# Positive-mode lipid profile of young male C57BL/6J mouse liver (rows 1–227 of 455)

Livers were taken from 8-week-old male C57BL/6J mice kept on standard chow and homogenised in isopropanol for reversed-phase LC-MS lipidomics. Positive ionisation mainly detects choline-containing phospholipids (PC, LPC, SM), neutral glycerolipids (TG, DG, MG), acylcarnitines, retinyl esters and coenzyme Q. The animals are the young reference group for a study of liver ageing.

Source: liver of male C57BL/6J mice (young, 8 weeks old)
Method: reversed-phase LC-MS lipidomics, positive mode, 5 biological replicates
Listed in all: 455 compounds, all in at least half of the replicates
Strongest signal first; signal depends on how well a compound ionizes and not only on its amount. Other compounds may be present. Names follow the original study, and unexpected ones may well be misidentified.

rank	name
1	SM 18:1;O2/24:1
2	SM 18:1;O2/24:0
3	SM 18:1;O2/22:0
4	PC 34:2
5	PC 34:1
6	PC 38:6
7	PC 36:2
8	PC 36:1
9	SM with a 23:0 acyl chain
10	PC 38:4
11	TG 52:4
12	PC 40:6
13	TG 52:3
14	TG 56:8
15	TG 54:6
16	TG 54:5
17	PC 38:3
18	PC 34:3
19	SM with a 24:2 acyl chain
20	LPC 16:0
21	PC 36:3
22	TG 54:4
23	TG 56:7
24	TG 52:5
25	TG 54:7
26	TG 52:2
27	DG 34:2
28	LPC 18:2
29	SM with a 16:1 acyl chain
30	TG 58:9
31	PC 36:4
32	SM 18:1;O2/22:1
33	PC 34:4
34	TG 58:10
35	SM with a 23:1 acyl chain
36	SM 18:1;O2/16:0
37	PC 38:5
38	LPC 18:0
39	TG 56:9
40	DG 36:3
41	PC 32:0
42	SM 18:1;O2/20:0
43	LPC 22:6
44	TG 50:3
45	Coenzyme Q9
46	PC 38:2
47	PC 38:8
48	TG 50:2
49	SM with a 21:0 acyl chain
50	TG 52:6
51	PC 38:7
52	PC 36:5
53	LPC 18:1
54	PC 37:2
55	TG 50:4
56	TG 54:3
57	TG 54:8
58	PC 34:0
59	PC 40:8
60	TG 58:8
61	PC 40:4
62	PC 40:7
63	LPC 20:4
64	SM with a 25:0 acyl chain
65	TG 58:11
66	SM 18:1;O2/14:0
67	Cholesterol
68	TG 50:5
69	DG 34:1
70	DG 38:6
71	PC 34:5
72	TG 60:12
73	PC 39:4
74	PC 32:1
75	PC 42:6
76	TG 50:1
77	TG 52:7
78	TG 48:4
79	DG 36:4
80	PC 32:3
81	PC 32:2
82	PC 40:5
83	TG 56:10
84	TG 48:3
85	PC 35:2
86	TG 56:5
87	CAR 18:1
88	TG 50:6
89	DG 36:2
90	PC O-34:1 or Coenzyme Q8
91	TG 62:14
92	DG 40:7
93	TG 48:2
94	TG 60:13
95	TG 58:7
96	PC 33:2
97	PC O-40:6
98	CAR 16:0
99	PC 39:6
100	PC O-38:4
101	TG 56:4
102	TG 54:9
103	CAR 18:0
104	PC 38:1
105	Retinyl palmitate
106	PC 37:4
107	TG 52:8
108	CAR 18:2
109	PC 30:1
110	DG 38:5
111	PC 42:5
112	LPC 24:0 or Coenzyme Q6
113	TG 62:13
114	PC 35:1
115	PC O-34:0
116	PC 40:9
117	SM 18:1;O2/18:0
118	PC 37:1
119	TG 54:2
120	SM with a 15:0 acyl chain
121	SM with a 25:1 acyl chain
122	TG 50:7
123	PC 35:5
124	PC 40:3
125	TG 55:7
126	LPC 16:1
127	TG 53:3
128	SM 22:0;O2
129	SM 18:1;O2/26:0
130	TG 53:4
131	CAR 20:1
132	TG 51:3
133	LPC 20:5
134	PC 40:2
135	TG 51:4
136	PC 42:10
137	DG 38:3
138	PC 37:6
139	CAR 16:1
140	PC 42:7
141	LPC 20:3
142	TG 60:10
143	LPC 17:0
144	TG 56:11
145	PC 42:2
146	PC 30:0
147	MG 18:1
148	TG 60:9
149	TG 60:11
150	TG 48:1
151	TG 55:8
152	MG 18:2
153	TG 52:1
154	PC 39:3
155	CAR 14:0
156	PC 35:3
157	PC O-38:5
158	PC 30:2
159	TG 57:8
160	TG 53:5
161	TG 51:2
162	TG 58:12
163	PC O-32:0
164	DG 34:3
165	DG 32:0
166	TG 57:9
167	TG 56:3
168	LPC 22:5
169	PC 42:11
170	TG 52:9
171	PC O-38:6
172	LPC 18:3
173	TG 53:2
174	TG 60:8
175	MG 18:0
176	LPC 19:0
177	LPC 22:0
178	SM 18:1;O2/26:1
179	CAR 20:2
180	DG 32:1
181	PC 40:1
182	TG 55:6
183	PC O-36:0
184	DG 38:4
185	DG 38:2
186	TG 53:6
187	DG 36:1
188	TG 51:5
189	TG 58:6
190	PC O-36:4
191	CAR 20:4
192	DG 40:6
193	TG 55:4
194	PC 42:4
195	PC 42:1
196	PC 35:0
197	PC 42:3
198	LPC 20:0
199	PC 37:3
200	PC 44:7
201	PC 44:6
202	PC 40:0
203	LPC 20:1
204	TG 56:6
205	Coenzyme Q10
206	PC 31:2
207	CAR 18:1;O
208	PC 36:0
209	DG 35:2
210	MG 22:6
211	CAR 14:1
212	PC O-40:7
213	TG 57:7
214	Retinyl oleate
215	PC O-36:5
216	SM 20:0;O2
217	MG 16:0
218	PC 32:4
219	CAR 20:5
220	PC 42:8
221	PC O-36:2
222	PC O-36:1
223	TG 55:5
224	CAR 16:2
225	TG 60:14
226	LPC 24:1
227	LPC 20:2

Sphingomyelins with very-long-chain acyl groups (24:1, 24:0, 22:0) and the common PC species 34:2, 34:1 and 38:6 lead the list, with further PC species and polyunsaturated triacylglycerols close behind. Positive-mode peak areas depend strongly on how well each class ionises, so SM and PC readily outrank TG. Coenzyme Q9, the main ubiquinone in mice, is among the more prominent neutral lipids.